# TG 14:0_22:6_22:6

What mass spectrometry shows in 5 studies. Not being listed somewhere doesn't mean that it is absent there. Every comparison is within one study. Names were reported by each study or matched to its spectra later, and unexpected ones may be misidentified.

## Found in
skeletal muscle (Danio rerio): 1 study
testis (Mus musculus): 1 study
retina (Mus musculus): 1 study
liver (Mus musculus): 1 study
liver tumor (Mus musculus): 1 study

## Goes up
liver of pregnant mice at gestational day 17; LPS (5 h) vs vehicle: 2.2× (n=7)